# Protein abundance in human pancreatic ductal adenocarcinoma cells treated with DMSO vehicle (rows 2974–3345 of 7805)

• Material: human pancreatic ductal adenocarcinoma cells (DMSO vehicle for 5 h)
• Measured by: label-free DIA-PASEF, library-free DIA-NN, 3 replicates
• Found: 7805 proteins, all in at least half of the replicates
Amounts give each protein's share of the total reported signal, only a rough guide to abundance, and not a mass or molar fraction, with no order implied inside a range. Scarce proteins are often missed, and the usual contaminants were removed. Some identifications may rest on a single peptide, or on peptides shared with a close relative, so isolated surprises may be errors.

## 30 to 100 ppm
gene name	name
AACS	Acetoacetyl-CoA synthetase
ABHD12	Lysophosphatidylserine lipase ABHD12
ABHD16A	Phosphatidylserine lipase ABHD16A
ACADS	Short-chain specific acyl-CoA dehydrogenase, mitochondrial
ACAP1	Arf-GAP with coiled-coil, ANK repeat and PH domain-containing protein 1
ACP6	Lysophosphatidic acid phosphatase type 6
ACTR10	Actin-related protein 10
ADGB	Androglobin
ADGRE5	Adhesion G protein-coupled receptor E5
ADPGK	ADP-dependent glucokinase
AFG2B	ATPase family gene 2 protein homolog B
AGO1	Protein argonaute-1
AGPAT3	1-acyl-sn-glycerol-3-phosphate acyltransferase gamma
AKAP10	A-kinase anchor protein 10, mitochondrial
ALG5	Dolichyl-phosphate beta-glucosyltransferase
ANAPC1	Anaphase-promoting complex subunit 1
APOE	Apolipoprotein E
ARRB1	Beta-arrestin-1
ARRDC1	Arrestin domain-containing protein 1
ATAD3B	ATPase family AAA domain-containing protein 3B
ATG4B	Cysteine protease ATG4B
ATG7	Ubiquitin-like modifier-activating enzyme ATG7
ATP5IF1	ATPase inhibitor, mitochondrial
ATR	Serine/threonine-protein kinase ATR
AURKA	Aurora kinase A
B3GAT3	Galactosylgalactosylxylosylprotein 3-beta-glucuronosyltransferase 3
BICD2	Protein bicaudal D homolog 2
BNIP1	Vesicle transport protein SEC20
BORCS5	BLOC-1-related complex subunit 5
BPHL	Serine hydrolase BPHL
BRD10	Uncharacterized bromodomain-containing protein 10
BRD4	Bromodomain-containing protein 4
BRI3BP	BRI3-binding protein
C2CD5	C2 domain-containing protein 5
CCDC12	Coiled-coil domain-containing protein 12
CCDC134	Coiled-coil domain-containing protein 134
CCDC59	Thyroid transcription factor 1-associated protein 26
CCDC93	Coiled-coil domain-containing protein 93
CD55	Complement decay-accelerating factor
CDC23	Cell division cycle protein 23 homolog
CDC34	Ubiquitin-conjugating enzyme E2 R1
CDC40	Pre-mRNA-processing factor 17
CEP41	Centrosomal protein of 41 kDa
CHAF1A	Chromatin assembly factor 1 subunit A
CHAF1B	Chromatin assembly factor 1 subunit B
CHAMP1	Chromosome alignment-maintaining phosphoprotein 1
CHCHD1	Small ribosomal subunit protein mS37
CHEK2	Serine/threonine-protein kinase Chk2
CHMP4A	Charged multivesicular body protein 4a
CLIP2	CAP-Gly domain-containing linker protein 2
CMIP	C-Maf-inducing protein
CNIH4	Protein cornichon homolog 4
CNTNAP1	Contactin-associated protein 1
CNTROB	Centrobin
COIL	Coilin
COQ7	NADPH-dependent 3-demethoxyubiquinone 3-hydroxylase, mitochondrial
COX6B1	Cytochrome c oxidase subunit 6B1
CRTAP	Cartilage-associated protein
CSNK1D	Casein kinase I isoform delta
CSNK1G3	Casein kinase I isoform gamma-3
CTH	Cystathionine gamma-lyase
CTNNB1	Catenin beta-1
CTU2	Cytoplasmic tRNA 2-thiolation protein 2
CUTC	Copper homeostasis protein cutC homolog
DHX57	Putative ATP-dependent RNA helicase DHX57
DNAH2	Dynein axonemal heavy chain 2
DNAJB12	DnaJ homolog subfamily B member 12
DNASE2	Deoxyribonuclease-2-alpha
DUS2	tRNA-dihydrouridine(20) synthase [NAD(P)+]-like
DUSP12	Dual specificity protein phosphatase 12
EARS2	Nondiscriminating glutamyl-tRNA synthetase EARS2, mitochondrial
EDC3	Enhancer of mRNA-decapping protein 3
EEFSEC	Selenocysteine-specific elongation factor
EFL1	Elongation factor-like GTPase 1
ELMO2	Engulfment and cell motility protein 2
ELOVL5	Very long chain fatty acid elongase 5
EMC2	ER membrane protein complex subunit 2
ENTPD6	Ectonucleoside triphosphate diphosphohydrolase 6
EPHX2	Bifunctional epoxide hydrolase 2
ERCC2	General transcription and DNA repair factor IIH helicase subunit XPD
EXOC5	Exocyst complex component 5
FKBP15	FK506-binding protein 15
FMC1	Protein FMC1 homolog
FNBP1	Formin-binding protein 1
FSCN1	Fascin
FXN	Frataxin, mitochondrial
GALE	UDP-glucose 4-epimerase
GGA2	ADP-ribosylation factor-binding protein GGA2
GMPPA	Mannose-1-phosphate guanylyltransferase regulatory subunit alpha
GOLGA7	Golgin subfamily A member 7
GOLIM4	Golgi integral membrane protein 4
GPALPP1	GPALPP motifs-containing protein 1
GPHN	Gephyrin
GRK2	Beta-adrenergic receptor kinase 1
GSK3A	Glycogen synthase kinase-3 alpha
GTF2H2C	General transcription factor IIH subunit 2-like protein
GTF2H4	General transcription factor IIH subunit 4
HACL1	2-hydroxyacyl-CoA lyase 1
HDDC2	5'-deoxynucleotidase HDDC2
HELZ2	3'-5' exoribonuclease HELZ2
HERC4	Probable E3 ubiquitin-protein ligase HERC4
HOOK3	Protein Hook homolog 3
HS2ST1	Heparan sulfate 2-O-sulfotransferase 1
HTATIP2	Protein HTATIP2
IFIT3	Interferon-induced protein with tetratricopeptide repeats 3
IFT140	Intraflagellar transport protein 140 homolog
ILVBL	2-hydroxyacyl-CoA lyase 2
INPP5B	Type II inositol 1,4,5-trisphosphate 5-phosphatase
INTS13	Integrator complex subunit 13
INTS2	Integrator complex subunit 2
INTS4	Integrator complex subunit 4
KIF2C	Kinesin-like protein KIF2C
KIFAP3	Kinesin-associated protein 3
KNOP1	Lysine-rich nucleolar protein 1
KRI1	Protein KRI1 homolog
LARP7	La-related protein 7
LEMD2	LEM domain-containing protein 2
LPCAT4	Lysophospholipid acyltransferase LPCAT4
LRRC8C	Volume-regulated anion channel subunit LRRC8C
LRWD1	Leucine-rich repeat and WD repeat-containing protein 1
LSM14B	Protein LSM14 homolog B
M6PR	Cation-dependent mannose-6-phosphate receptor
MAN1B1	Endoplasmic reticulum mannosyl-oligosaccharide 1,2-alpha-mannosidase
MAP4K5	Mitogen-activated protein kinase kinase kinase kinase 5
MAP7D3	MAP7 domain-containing protein 3
MAPK3	Mitogen-activated protein kinase 3
MARK3	MAP/microtubule affinity-regulating kinase 3
MAVS	Mitochondrial antiviral-signaling protein
MBNL1	Muscleblind-like protein 1
MCCC1	Methylcrotonoyl-CoA carboxylase subunit alpha, mitochondrial
MED17	Mediator of RNA polymerase II transcription subunit 17
MELTF	Melanotransferrin
METTL16	RNA N(6)-adenosine-methyltransferase METTL16
MFN1	Mitofusin-1
MIA2	Melanoma inhibitory activity protein 2
MKRN2	E3 ubiquitin-protein ligase makorin-2
MPC2	Mitochondrial pyruvate carrier 2
MRPS21	Small ribosomal subunit protein bS21m
MTOR	Serine/threonine-protein kinase mTOR
MYL6B	Myosin light chain 6B
MYO9B	Unconventional myosin-IXb
NAPG	Gamma-soluble NSF attachment protein
NCS1	Neuronal calcium sensor 1
NDUFA2	NADH dehydrogenase [ubiquinone] 1 alpha subcomplex subunit 2
NELFB	Negative elongation factor B
NFKB1	Nuclear factor NF-kappa-B p105 subunit
NFYB	Nuclear transcription factor Y subunit beta
NGDN	Neuroguidin
NMRAL1	NmrA-like family domain-containing protein 1
NOMO1	BOS complex subunit NOMO1
NOSIP	Nitric oxide synthase-interacting protein
NR3C1	Glucocorticoid receptor
NSD3	Histone-lysine N-methyltransferase NSD3
NUDT9	ADP-ribose pyrophosphatase, mitochondrial
NUP58	Nucleoporin p58/p45
OCIAD2	OCIA domain-containing protein 2
OCLN	Occludin
OSBPL11	Oxysterol-binding protein-related protein 11
OSGEP	tRNA N6-adenosine threonylcarbamoyltransferase
OTULIN	Ubiquitin thioesterase otulin
OXSM	3-oxoacyl-[acyl-carrier-protein] synthase, mitochondrial
PACS1	Phosphofurin acidic cluster sorting protein 1
PCM1	Pericentriolar material 1 protein
PCYT2	Ethanolamine-phosphate cytidylyltransferase
PDCL3	Phosducin-like protein 3
PEF1	Peflin
PFDN1	Prefoldin subunit 1
PFKFB3	6-phosphofructo-2-kinase/fructose-2,6-bisphosphatase 3
PGP	Glycerol-3-phosphate phosphatase
PHIP	PH-interacting protein
PHKB	Phosphorylase b kinase regulatory subunit beta
PIK3R4	Phosphoinositide 3-kinase regulatory subunit 4
PLCD3	1-phosphatidylinositol 4,5-bisphosphate phosphodiesterase delta-3
POLA1	DNA polymerase alpha catalytic subunit
POLG2	DNA polymerase subunit gamma-2
POLR2M	DNA-directed RNA polymerase II subunit GRINL1A
PPM1F	Protein phosphatase 1F
PPP1R10	Serine/threonine-protein phosphatase 1 regulatory subunit 10
PPP2R5A	Serine/threonine-protein phosphatase 2A 56 kDa regulatory subunit alpha isoform
PREPL	Prolyl endopeptidase-like
PRKAG1	5'-AMP-activated protein kinase subunit gamma-1
PRRX2	Paired mesoderm homeobox protein 2
PSMD10	26S proteasome non-ATPase regulatory subunit 10
QKI	KH domain-containing RNA-binding protein QKI
QTRT2	Queuine tRNA-ribosyltransferase accessory subunit 2
RAB5A	Ras-related protein Rab-5A
RABEP2	Rab GTPase-binding effector protein 2
RANBP10	Ran-binding protein 10
RAP1BL	Ras-related protein Rap-1b-like protein
RBL2	Retinoblastoma-like protein 2
RBM19	Probable RNA-binding protein 19
RBM33	RNA-binding protein 33
RBM5	RNA-binding protein 5
REPS1	RalBP1-associated Eps domain-containing protein 1
REXO4	RNA exonuclease 4
RFWD3	E3 ubiquitin-protein ligase RFWD3
RFX5	DNA-binding protein RFX5
RHOG	Rho-related GTP-binding protein RhoG
RIOK2	Serine/threonine-protein kinase RIO2
RMND1	Required for meiotic nuclear division protein 1 homolog
RNASEH2A	Ribonuclease H2 subunit A
RNASEH2B	Ribonuclease H2 subunit B
RNF114	E3 ubiquitin-protein ligase RNF114
RPUSD2	Pseudouridylate synthase RPUSD2
RTN4	Reticulon-4
SCAF11	Protein SCAF11
SCLY	Selenocysteine lyase
SCYL1	N-terminal kinase-like protein
SEC23B	Protein transport protein Sec23B
SERINC1	Serine incorporator 1
SGTB	Small glutamine-rich tetratricopeptide repeat-containing protein beta
SLC12A4	Solute carrier family 12 member 4
SLC25A12	Electrogenic aspartate/glutamate antiporter SLC25A12, mitochondrial
SLC25A36	Solute carrier family 25 member 36
SLC35A4	SLC35A4 upstream open reading frame protein
SLC38A1	Sodium-coupled neutral amino acid symporter 1
SLC51A	Organic solute transporter subunit alpha
SMAD1	Mothers against decapentaplegic homolog 1
SMARCA4	SWI/SNF-related matrix-associated actin-dependent regulator of chromatin subfamily A member 4
SMARCB1	SWI/SNF-related matrix-associated actin-dependent regulator of chromatin subfamily B member 1
SMARCE1	SWI/SNF-related matrix-associated actin-dependent regulator of chromatin subfamily E member 1
SMC5	Structural maintenance of chromosomes protein 5
SMG9	Nonsense-mediated mRNA decay factor SMG9
SMYD5	Protein-lysine N-trimethyltransferase SMYD5
SPATA20	Spermatogenesis-associated protein 20
SPEN	Msx2-interacting protein
SSR3	Translocon-associated protein subunit gamma
STRIP1	Striatin-interacting protein 1
SULT1A1	Sulfotransferase 1A1
SURF6	Surfeit locus protein 6
SUZ12	Polycomb protein SUZ12
SYMPK	Symplekin
TAF6	Transcription initiation factor TFIID subunit 6
TBC1D13	TBC1 domain family member 13
TCAF1	TRPM8 channel-associated factor 1
TENT4B	Terminal nucleotidyltransferase 4B
TEX264	Testis-expressed protein 264
TIMM21	Mitochondrial import inner membrane translocase subunit Tim21
TIMMDC1	Complex I assembly factor TIMMDC1, mitochondrial
TMED2	Transmembrane emp24 domain-containing protein 2
TMEM160	Transmembrane protein 160
TMEM205	Transmembrane protein 205
TMEM256	Transmembrane protein 256
TMEM258	Dolichyl-diphosphooligosaccharide--protein glycosyltransferase subunit TMEM258
TMEM38B	Trimeric intracellular cation channel type B
TNFRSF10D	Tumor necrosis factor receptor superfamily member 10D
TNRC18	Trinucleotide repeat-containing gene 18 protein
TOR4A	Torsin-4A
TOX4	TOX high mobility group box family member 4
TRIM56	E3 ubiquitin-protein ligase TRIM56
TRIO	Triple functional domain protein
TRRAP	Transformation/transcription domain-associated protein
TSC22D1	TSC22 domain family protein 1
TTI1	TELO2-interacting protein 1 homolog
TUBAL3	Tubulin alpha chain-like 3
UBAP2	Ubiquitin-associated protein 2
UBE3A	Ubiquitin-protein ligase E3A
UBE3C	Ubiquitin-protein ligase E3C
UBE4B	Ubiquitin conjugation factor E4 B
UBR5	E3 ubiquitin-protein ligase UBR5
VAMP7	Vesicle-associated membrane protein 7
WASHC2A	WASH complex subunit 2A
WDR4	tRNA (guanine-N(7)-)-methyltransferase non-catalytic subunit WDR4
WIPF2	WAS/WASL-interacting protein family member 2
XRCC4	DNA repair protein XRCC4
ZNF771	Zinc finger protein 771

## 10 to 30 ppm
gene	protein name
ACOT2/ACOT1	Acyl-coenzyme A thioesterase 2, mitochondrial
ACP2	Lysosomal acid phosphatase
ADA	Adenosine deaminase
AMACR	Alpha-methylacyl-CoA racemase
ANAPC5	Anaphase-promoting complex subunit 5
ARIH2	E3 ubiquitin-protein ligase ARIH2
ASXL2	Putative Polycomb group protein ASXL2
B3GNT2	N-acetyllactosaminide beta-1,3-N-acetylglucosaminyltransferase 2
BIN3	Bridging integrator 3
C1orf226	Uncharacterized protein C1orf226
C2CD6	Cation channel sperm-associated targeting subunit tau
CAP2	Adenylyl cyclase-associated protein 2
CCZ1B/CCZ1	Vacuolar fusion protein CCZ1 homolog B
CEP170B	Centrosomal protein of 170 kDa protein B
CHMP7	Charged multivesicular body protein 7
CLASP2	CLIP-associating protein 2
CNTNAP4	Contactin-associated protein-like 4
COG4	Conserved oligomeric Golgi complex subunit 4
COG6	Conserved oligomeric Golgi complex subunit 6
COQ10B	Coenzyme Q-binding protein COQ10 homolog B, mitochondrial
CTDNEP1	CTD nuclear envelope phosphatase 1
DCTN3	Dynactin subunit 3
DERPC	Decreased expression in renal and prostate cancer protein
DHX8	ATP-dependent RNA helicase DHX8
DIP2B	Disco-interacting protein 2 homolog B
DLGAP5	Disks large-associated protein 5
DOCK1	Dedicator of cytokinesis protein 1
DPM3	Dolichol-phosphate mannosyltransferase subunit 3
EDEM3	ER degradation-enhancing alpha-mannosidase-like protein 3
EMC3	ER membrane protein complex subunit 3
ETFDH	Electron transfer flavoprotein-ubiquinone oxidoreductase, mitochondrial
EXOSC3	Exosome complex component RRP40
FBXO30	F-box only protein 30
FEN1	Flap endonuclease 1
FHOD1	FH1/FH2 domain-containing protein 1
GFPT2	Glutamine--fructose-6-phosphate aminotransferase [isomerizing] 2
GRB7	Growth factor receptor-bound protein 7
GRPEL2	GrpE protein homolog 2, mitochondrial
IRF2BPL	Probable E3 ubiquitin-protein ligase IRF2BPL
ISCA2	Iron-sulfur cluster assembly 2 homolog, mitochondrial
JUN	Transcription factor Jun
KAT7	Histone acetyltransferase KAT7
KIF22	Kinesin-like protein KIF22
LARP4	La-related protein 4
LNPK	Endoplasmic reticulum junction formation protein lunapark
LRRC8D	Volume-regulated anion channel subunit LRRC8D
MAPK8	Mitogen-activated protein kinase 8
MAPT	Microtubule-associated protein tau
MBD3	Methyl-CpG-binding domain protein 3
MDP1	Magnesium-dependent phosphatase 1
METAP1	Methionine aminopeptidase 1
MINDY3	Ubiquitin carboxyl-terminal hydrolase MINDY-3
MMADHC	Cobalamin trafficking protein CblD
MOSPD2	Motile sperm domain-containing protein 2
MRPL4	Large ribosomal subunit protein uL4m
MRPS15	Small ribosomal subunit protein uS15m
MZT2B	Mitotic-spindle organizing protein 2B
NAA30	N-alpha-acetyltransferase 30
NAB2	NGFI-A-binding protein 2
NDUFB4	NADH dehydrogenase [ubiquinone] 1 beta subcomplex subunit 4
NDUFS6	NADH dehydrogenase [ubiquinone] iron-sulfur protein 6, mitochondrial
NECTIN2	Nectin-2
NIT1	Deaminated glutathione amidase
NT5C	5'(3')-deoxyribonucleotidase, cytosolic type
OGDHL	2-oxoglutarate dehydrogenase-like, mitochondrial
PACSIN1	Protein kinase C and casein kinase substrate in neurons protein 1
PARP4	Protein mono-ADP-ribosyltransferase PARP4
PDPK1	3-phosphoinositide-dependent protein kinase 1
PHF23	PHD finger protein 23
PIN1	Peptidyl-prolyl cis-trans isomerase NIMA-interacting 1
POLG	DNA polymerase subunit gamma-1
POM121	Nuclear envelope pore membrane protein POM 121
PPP4R2	Serine/threonine-protein phosphatase 4 regulatory subunit 2
PRKAR2B	cAMP-dependent protein kinase type II-beta regulatory subunit
PRKCI	Protein kinase C iota type
PRPF39	Pre-mRNA-processing factor 39
RASA1	Ras GTPase-activating protein 1
RDH13	Retinol dehydrogenase 13
RMDN1	Regulator of microtubule dynamics protein 1
RP2	Protein XRP2
RSF1	Remodeling and spacing factor 1
RTN4IP1	NAD(P)H oxidoreductase RTN4IP1, mitochondrial
RUFY2	RUN and FYVE domain-containing protein 2
SCO2	Protein SCO2 homolog, mitochondrial
SCRN1	Secernin-1
SDSL	Serine dehydratase-like
SEPTIN8	Septin-8
SLC25A24	Mitochondrial adenyl nucleotide antiporter SLC25A24
SLC30A9	Proton-coupled zinc antiporter SLC30A9, mitochondrial
SNX4	Sorting nexin-4
SPRY2	Protein sprouty homolog 2
SPTLC2	Serine palmitoyltransferase 2
STARD7	StAR-related lipid transfer protein 7, mitochondrial
STIM1	Stromal interaction molecule 1
TATDN3	Deoxyribonuclease TATDN3
TFPI	Tissue factor pathway inhibitor
TPX2	Targeting protein for Xklp2
UNG	Uracil-DNA glycosylase
UPF3B	Regulator of nonsense transcripts 3B
USP28	Ubiquitin carboxyl-terminal hydrolase 28
UTRN	Utrophin
VPS16	Vacuolar protein sorting-associated protein 16 homolog
WASH6P	WAS protein family homolog 6
WASL	Actin nucleation-promoting factor WASL
WFS1	Wolframin
ZCCHC9	Zinc finger CCHC domain-containing protein 9